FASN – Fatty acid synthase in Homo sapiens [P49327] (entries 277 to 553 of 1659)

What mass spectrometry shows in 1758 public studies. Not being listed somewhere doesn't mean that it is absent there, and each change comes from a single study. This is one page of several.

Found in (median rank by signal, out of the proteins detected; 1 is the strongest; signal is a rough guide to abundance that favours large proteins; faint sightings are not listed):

OV81.2 cells: rank 95 of 7200 (1 study)
THP-1 cells (Homo sapiens with Mycobacterium marinum): rank 62 of 3100 (1 study)
CHLA-266 cells: rank 59 of 2700 (1 study)
nasal epithelium ALI culture (Homo sapiens with Severe acute respiratory syndrome coronavirus 2): rank 74 of 4300 (1 study)
SUIT-2 cells: rank 54 of 2300 (2 studies, 52 to 56)
Mast97 cells: rank 110 of 8700 (1 study)
MAST109 cells: rank 110 of 8700 (1 study)
SW48 cells: rank 66 of 3400 (1 study)
H1688 cells: rank 53 of 2200 (1 study)
A549-ACE2 cells (Homo sapiens with Severe acute respiratory syndrome-related coronavirus): rank 86 of 5700 (1 study)
breast tumor: rank 65 of 3200 (9 studies, middle half 38 to 250)
ChiPS4 cells: rank 71 of 3900 (1 study)
granulosa cells: rank 72 of 4000 (4 studies, 35 to 180)
HEK293T cells: rank 79 of 4700 (50 studies, middle half 32 to 200)
dermal lymphatic endothelial cells: rank 79 of 4600 (1 study)
THP-1 cells: rank 78 of 4400 (20 studies, middle half 44 to 210)
mesangial cells: rank 97 of 6800 (1 study)
Caco-2 cells: rank 80 of 4500 (7 studies, 14 to 230)
neuroepithelial stem cells: rank 68 of 3200 (1 study)
A431/CCKBR cells: rank 71 of 3500 (1 study)
TT cells: rank 110 of 8100 (1 study)
neural progenitor cells: rank 76 of 4000 (6 studies, 28 to 600)
SU.86.86 cells: rank 110 of 7900 (1 study)
breast lobules: rank 37 of 900 (1 study)
T-REx-293 cells: rank 100 of 7100 (2 studies, 20 to 190)
MDA-MB-231 cells: rank 80 of 4100 (40 studies, middle half 44 to 170)
WM-266-4 cells: rank 62 of 2500 (1 study)
pericytes (Homo sapiens with Severe acute respiratory syndrome coronavirus 2): rank 100 of 6500 (1 study)
22Rv1 cells: rank 90 of 5100 (9 studies, middle half 67 to 120)
MOLT-4 cells: rank 94 of 5600 (2 studies, 29 to 160)
acute myeloid leukemia cells: rank 83 of 4300 (1 study)
midbrain organoids: rank 84 of 4400 (2 studies, 59 to 110)
BT12 cells: rank 63 of 2400 (1 study)
hTERT RPE-1 cells: rank 110 of 7100 (3 studies, 34 to 580)
pluripotent stem cells: rank 98 of 5600 (1 study)
tumor: rank 100 of 6200 (1 study)
Huh7 cells: rank 110 of 6500 (14 studies, middle half 7 to 300)
breast: rank 62 of 2300 (6 studies, 35 to 240)
RPE1 cells: rank 73 of 3000 (5 studies, 39 to 140)
A1847 cells: rank 88 of 4400 (1 study)
cultured adipocytes: rank 100 of 6000 (1 study)
intestinal organoid monolayers (Homo sapiens with microbial community): rank 110 of 6300 (1 study)
pancreatic cancer cells: rank 110 of 6300 (3 studies, 51 to 310)
HFF cells infected with parasites (Toxoplasma gondii with Homo sapiens): rank 85 of 4000 (1 study)
PL45 cells: rank 67 of 2500 (1 study)
keratinocytes: rank 86 of 4100 (6 studies, 21 to 270)
HCC38 cells: rank 42 of 960 (1 study)
neural stem cells: rank 120 of 8400 (2 studies)
451Lu cells: rank 86 of 4000 (1 study)
HEK293 cells: rank 100 of 5300 (54 studies, middle half 30 to 200)
A549 cells (Homo sapiens with Influenza A virus): rank 120 of 7100 (4 studies, 40 to 220)
Ramos cells: rank 93 of 4500 (5 studies, 20 to 200)
BeWo b30 cells: rank 89 of 4000 (1 study)
SCC61 cells: rank 81 of 3300 (1 study)
PEER cells: rank 82 of 3400 (1 study)
C3A cells: rank 83 of 3400 (1 study)
liver: rank 97 of 4700 (21 studies, middle half 36 to 160)
cholangiocytes: rank 120 of 7500 (1 study)
KM12C cells: rank 120 of 6800 (1 study)
MIA PaCa-2 cells: rank 100 of 5100 (13 studies, middle half 42 to 180)
LN-229 cells: rank 64 of 2000 (2 studies, 27 to 100)
Flp-In T-REx 293 cells: rank 130 of 8300 (1 study)
HFFF-TERT fibroblasts (Homo sapiens with Human betaherpesvirus 5): rank 120 of 7000 (2 studies, 100 to 140)
hepatic stellate cells: rank 120 of 6400 (1 study)
mammary gland: rank 45 of 950 (1 study)
H4 neuroglioma cells: rank 86 of 3500 (1 study)
ERα-CALUX cells: rank 100 of 4700 (1 study)
nasal epithelium ALI culture: rank 97 of 4300 (1 study)
PC-3 and PC-3M cells: rank 76 of 2600 (1 study)
Calu-3 cells: rank 130 of 7400 (2 studies, 87 to 170)
NCH82 cells: rank 77 of 2600 (1 study)
HLE-B3 cells: rank 100 of 4600 (1 study)
valve interstitial cells: rank 130 of 7600 (1 study)
trophoblast stem cells: rank 110 of 5200 (2 studies, 22 to 200)
NCI-H929 cells: rank 140 of 8500 (1 study)
QBI-293 cells: rank 130 of 7000 (1 study)
colon cancer cells: rank 120 of 6100 (1 study)
cultured breast cell line: rank 130 of 6900 (1 study)
HAP1 cells: rank 130 of 7000 (12 studies, middle half 12 to 180)
cortical neurons: rank 71 of 2200 (1 study)
HSB-2 cells: rank 89 of 3300 (1 study)
MD55A3 cells: rank 140 of 7700 (1 study)
SiHa cells (Homo sapiens with Human papillomavirus type 16): rank 98 of 3900 (1 study)
SUM159PT cells: rank 120 of 5600 (6 studies, 9 to 350)
olfactory neuroepithelial cells: rank 85 of 2900 (1 study)
iPSC-derived cardiomyocyte differentiation culture: rank 110 of 4400 (1 study)
Caki-1 cells: rank 76 of 2200 (3 studies, 48 to 110)
Huh1 cells: rank 120 of 5900 (2 studies, 23 to 220)
143B cells: rank 110 of 4500 (1 study)
mesenchymal stem cells: rank 110 of 4800 (4 studies, 34 to 1400)
hippocampal graft (Homo sapiens with Mus musculus): rank 140 of 7600 (1 study)
MOLM-13 cells: rank 110 of 4800 (4 studies, 29 to 250)
BJ-5ta cells: rank 130 of 6400 (1 study)
dental pulp stem cells: rank 110 of 4400 (1 study)
SEM cells: rank 150 of 8100 (1 study)
meibomian gland carcinoma cells: rank 100 of 3800 (1 study)
OSU-CLL cells: rank 48 of 840 (1 study)
HPAF-II cells: rank 86 of 2700 (3 studies, 78 to 98)
A549 cells: rank 130 of 6200 (33 studies, middle half 37 to 190)
epidermal keratinocytes: rank 90 of 2900 (3 studies, 76 to 1100)
HT-1080 cells: rank 120 of 5000 (5 studies, 28 to 210)
DKFZ-BT40 cells: rank 130 of 5600 (1 study)
HPB-ALL cells: rank 96 of 3200 (1 study)
IMR-90 cells: rank 150 of 7500 (1 study)
Flp-In 293 cells: rank 150 of 7700 (1 study)
iPSC-derived neurons: rank 140 of 6800 (6 studies, 31 to 340)
limbal epithelial stem cells: rank 110 of 4100 (1 study)
KARPAS-45 cells: rank 100 of 3400 (1 study)
lymphoma cell lines: rank 160 of 9100 (1 study)
NIH:OVCAR-3 cells: rank 120 of 4900 (1 study)
RPTEC/TERT1 cells: rank 100 of 3300 (2 studies, 94 to 110)
Hs 766T cells: rank 86 of 2400 (2 studies, 80 to 93)
HaCaT cells: rank 83 of 2200 (10 studies, middle half 50 to 270)
MelJuSo cells: rank 130 of 5000 (2 studies, 78 to 180)
synovial membrane: rank 150 of 7000 (1 study)
KCNR cells: rank 170 of 8700 (1 study)
HPNE cells: rank 92 of 2600 (2 studies, 65 to 120)
Hs 578T cells: rank 140 of 5600 (2 studies, 76 to 200)
dermal microvascular endothelial cells: rank 150 of 6700 (2 studies, 43 to 250)
mammary xenograft tumor (Homo sapiens with Mus musculus): rank 160 of 8100 (1 study)
OE33 cells: rank 120 of 4600 (2 studies, 44 to 200)
breast milk: rank 30 of 270 (2 studies, 27 to 33)
ECRF24 cells: rank 100 of 3300 (1 study)
hepatocyte-like cells: rank 100 of 3300 (1 study)
MO3.13 cells: rank 80 of 1800 (4 studies, 26 to 160)
3D intestinal model: rank 61 of 1100 (1 study)
pancreatic neuroendocrine neoplasm: rank 160 of 7000 (1 study)
Burkitt lymphoma tumor: rank 130 of 4900 (1 study)
SW480 cells: rank 150 of 6500 (9 studies, middle half 41 to 170)
LX-2 cells: rank 160 of 7300 (2 studies, 73 to 250)
ovarian carcinoma: rank 130 of 4400 (1 study)
hepatocyte spheroids: rank 110 of 3200 (3 studies, 7 to 140)
3D bone model: rank 110 of 3300 (1 study)
CCRF-CEM cells: rank 120 of 3600 (1 study)
AsPC-1 cells: rank 120 of 4000 (3 studies, 33 to 270)
THP-1 macrophages: rank 120 of 4000 (10 studies, middle half 54 to 500)
RD cells: rank 170 of 7700 (2 studies, 87 to 260)
EGI-1 cells: rank 150 of 5800 (1 study)
bone marrow mesenchymal stem cells: rank 120 of 4000 (3 studies, 9 to 470)
HFF-1 cells (Homo sapiens with Human betaherpesvirus 5): rank 140 of 5100 (1 study)
endometrial stromal cells: rank 71 of 1300 (1 study)
SK-MEL-147 cells: rank 180 of 8000 (1 study)
HGEK-16 gingival keratinocytes: rank 110 of 3100 (1 study)
Huh-7 Lunet cells: rank 100 of 2700 (1 study)
oocytes: rank 88 of 1900 (1 study)
MKL-1 cells (Homo sapiens with Merkel cell polyomavirus): rank 130 of 3900 (1 study)
HGEK-16 gingival keratinocytes (Homo sapiens with Aggregatibacter aphrophilus): rank 120 of 3300 (1 study)
HK-2 cells (Homo sapiens with Severe acute respiratory syndrome coronavirus 2): rank 140 of 4300 (1 study)
HT-29 cells: rank 170 of 7100 (6 studies, 22 to 260)
PANC-1 cells: rank 130 of 3800 (10 studies, middle half 68 to 240)
metastatic tumor: rank 96 of 2100 (1 study)
OVCAR-3 cells: rank 180 of 7300 (3 studies, 180 to 360)
AC16 cells (Homo sapiens with Severe acute respiratory syndrome coronavirus 2): rank 140 of 4400 (1 study)
HGEK-16 gingival keratinocytes (Homo sapiens with Aggregatibacter aphrophilus with Aggregatibacter actinomycetemcomitans): rank 120 of 3300 (1 study)
786-O cells: rank 86 of 1600 (3 studies, 72 to 140)
iPSC-derived cortical neurons: rank 160 of 5500 (2 studies, 26 to 290)
HepaRG cells: rank 100 of 2200 (3 studies, 14 to 120)
HGEK-16 gingival keratinocytes (Homo sapiens with Aggregatibacter actinomycetemcomitans): rank 120 of 3300 (1 study)
ARPE-19 cells: rank 180 of 6600 (2 studies, 62 to 290)
LPS141 cells: rank 180 of 6600 (1 study)
pancreatic ductal adenocarcinoma cells: rank 82 of 1400 (1 study)
cerebral organoids: rank 160 of 5400 (9 studies, middle half 56 to 500)
NCI-H1975 cells: rank 160 of 5500 (2 studies, 23 to 300)
lung tumor: rank 150 of 4700 (5 studies, 44 to 1500)
activated CD4+ T cells: rank 130 of 3400 (1 study)
RT-112 cells: rank 110 of 2600 (2 studies, 2 to 220)
HCA2 fibroblasts: rank 99 of 2000 (1 study)
ovarian tumor: rank 190 of 7300 (3 studies, 140 to 460)
A431 cells: rank 180 of 6200 (4 studies, 75 to 530)
SH-SY5Y cells: rank 190 of 7100 (16 studies, middle half 66 to 220)
alveolar type 2 epithelial cells: rank 120 of 2600 (1 study)
CaOV3 cells: rank 160 of 5000 (1 study)
MNT-1 cells: rank 180 of 5800 (2 studies, 53 to 300)
RPMI-8226 cells: rank 160 of 4900 (3 studies, 36 to 300)
MSTO-211H spheroids: rank 44 of 360 (1 study)
lymph node perfusate: rank 89 of 1500 (1 study)
3D intestinal model (Homo sapiens with Entamoeba histolytica): rank 82 of 1200 (1 study)
SK-MEL-2 cells: rank 190 of 6600 (1 study)
coronary artery smooth muscle cells: rank 150 of 3600 (2 studies, 140 to 150)
pancreatic β-like cell spheroids: rank 120 of 2400 (1 study)
HEK293A cells: rank 160 of 4400 (1 study)
triple-negative breast cancer cells: rank 120 of 2300 (1 study)
BT-20 cells: rank 200 of 6000 (2 studies, 32 to 360)
NLF cells: rank 150 of 3600 (1 study)
KM12 cells: rank 190 of 5500 (2 studies, 18 to 360)
sperm: rank 130 of 2600 (9 studies, middle half 66 to 440)
HD-MB03 cells: rank 170 of 4300 (2 studies, 160 to 170)
HBLAK cells: rank 130 of 2400 (1 study)
MV4-11 cells: rank 210 of 6300 (6 studies, 25 to 510)
entorhinal cortex: rank 180 of 4800 (1 study)
mature monocyte-derived dendritic cells: rank 160 of 3800 (1 study)
A2780 cells: rank 210 of 6100 (4 studies, 100 to 620)
low-density neutrophils: rank 150 of 3200 (1 study)
ReN-derived astrocytes: rank 130 of 2300 (1 study)
neuroblastoma cells: rank 110 of 1600 (3 studies, 13 to 470)
epithelium overlying fibroblastic foci: rank 140 of 2500 (1 study)
CA1 region of hippocampus: rank 200 of 5300 (1 study)
DU145 cells: rank 210 of 6200 (2 studies, 200 to 230)
iPSC-derived astrocytes: rank 220 of 6800 (4 studies, 180 to 1300)
epidermis of skin equivalent: rank 160 of 3700 (1 study)
SK-MEL-239 cells: rank 190 of 4700 (1 study)
endothelial cells: rank 140 of 2700 (2 studies, 17 to 270)
HEK293T cells (Homo sapiens with Human immunodeficiency virus 2): rank 79 of 820 (1 study)
medulloblastoma: rank 240 of 7700 (2 studies, 150 to 340)
induced neurons: rank 210 of 5900 (5 studies, 69 to 420)
NBL-S cells: rank 170 of 3900 (1 study)
pleura: rank 210 of 5500 (1 study)
OVCAR-8 cells: rank 220 of 6000 (3 studies, 32 to 430)
perirhinal cortex: rank 200 of 4900 (1 study)
DKFZ-BT66 cells: rank 210 of 5700 (1 study)
HUVEC: rank 220 of 6000 (7 studies, 130 to 600)
iPSC-derived neural stem cells: rank 110 of 1500 (1 study)
K562 cells: rank 220 of 5900 (24 studies, middle half 31 to 320)
gingival fibroblasts (Homo sapiens with Human alphaherpesvirus 1): rank 210 of 5200 (1 study)
SQ20B cells: rank 170 of 3200 (1 study)
BJ fibroblasts: rank 150 of 2500 (1 study)
blood platelets: rank 150 of 2600 (4 studies, 94 to 780)
Caki-2 cells: rank 140 of 2100 (2 studies, 80 to 190)
BLM cells: rank 260 of 7700 (1 study)
mature monocyte-derived dendritic cells (Homo sapiens with human herpesvirus 2): rank 180 of 3800 (1 study)
KGN cells: rank 190 of 4100 (3 studies, 56 to 280)
BE(2)-C cells: rank 220 of 5400 (2 studies, 93 to 350)
NT2 cells: rank 240 of 6100 (2 studies, 180 to 290)
HEK293T cells (Homo sapiens with Human immunodeficiency virus 1): rank 85 of 800 (1 study)
RCC4 cells: rank 240 of 6300 (1 study)
H1299 cells: rank 260 of 7300 (3 studies, 110 to 390)
EA.hy926 cells: rank 270 of 7900 (2 studies, 220 to 320)
SK-OV-3 cells: rank 200 of 4400 (4 studies, 45 to 430)
MM.1S cells: rank 230 of 5600 (8 studies, middle half 81 to 280)
OPM-2 cells: rank 280 of 8100 (1 study)
N/TERT-1 keratinocytes: rank 260 of 6900 (1 study)
KM12SM cells: rank 260 of 6700 (1 study)
iPSC-derived midbrain progenitor cells: rank 260 of 6700 (1 study)
epidermis: rank 140 of 1900 (5 studies, 31 to 1100)
monocyte-derived mature dendritic cells (Homo sapiens with Human alphaherpesvirus 2): rank 200 of 3900 (1 study)
iPSC-derived neural stem cells (Homo sapiens with Dengue virus): rank 120 of 1500 (1 study)
SK-N-BE(2)-C cells: rank 220 of 4700 (1 study)
synovial fibroblasts: rank 250 of 6000 (1 study)
CD8+ CAR-T cells: rank 260 of 6400 (1 study)
prostate cancer cells: rank 220 of 4500 (4 studies, 100 to 420)
brain organoids (Homo sapiens with Oropouche virus): rank 240 of 5200 (1 study)
monocyte-derived mature dendritic cells: rank 210 of 3900 (1 study)
foreskin fibroblasts: rank 180 of 3000 (3 studies, 33 to 230)
ALL-SIL cells: rank 190 of 3300 (1 study)
metastatic pancreatic ductal adenocarcinoma tumor: rank 280 of 7000 (1 study)
T24 cells: rank 220 of 4400 (4 studies, 11 to 460)
mature monocyte-derived dendritic cells (Homo sapiens with human herpesvirus 1): rank 210 of 3800 (1 study)
iPSC-derived neural stem cells (Homo sapiens with Zika virus): rank 140 of 1500 (1 study)
MRC-5 cells: rank 210 of 3500 (3 studies, 60 to 360)
colorectal tumor: rank 220 of 4000 (5 studies, 120 to 440)
JHOC-5 cells: rank 290 of 6900 (2 studies, 150 to 440)
VL-17A cells: rank 280 of 6100 (1 study)
nasal mucosa: rank 220 of 4000 (1 study)
intervertebral disc: rank 130 of 1400 (1 study)
OMM2.5 cells: rank 210 of 3400 (1 study)
HFF-1 cells (Homo sapiens with Monkeypox virus): rank 200 of 3000 (1 study)
aortic endothelial cells: rank 280 of 6100 (2 studies, 65 to 500)
embryo: rank 130 of 1200 (1 study)
IMR-32 cells: rank 210 of 3200 (1 study)
LP-1 cells: rank 330 of 8100 (1 study)
monocyte-derived mature dendritic cells (Homo sapiens with Human alphaherpesvirus 1): rank 230 of 3900 (1 study)
BT40 cells: rank 250 of 4600 (1 study)
Hs68 cells: rank 130 of 1200 (1 study)
stem cell-derived cardiomyocyte aggregates: rank 240 of 4000 (1 study)
skin organoid epidermis: rank 320 of 7100 (1 study)
medulloblastoma tumor: rank 350 of 8300 (1 study)
glioblastoma stem cells: rank 210 of 2900 (2 studies, 19 to 400)
SNU-475 cells: rank 120 of 1000 (1 study)
Huh7 cells (Homo sapiens with Poliovirus): rank 160 of 1800 (1 study)
DAOY cells: rank 300 of 5900 (2 studies, 280 to 320)
cardiac organoids: rank 280 of 5200 (2 studies, 87 to 480)
ascending colon: rank 190 of 2300 (1 study)
AC16 cells: rank 320 of 6500 (2 studies, 260 to 380)
skin: rank 170 of 1900 (14 studies, middle half 36 to 280)
MFM223 and MDA-MB-231 cells: rank 340 of 6900 (1 study)
imBMEP-A cells: rank 240 of 3500 (1 study)
low-grade serous ovarian carcinoma cell lines: rank 300 of 5500 (1 study)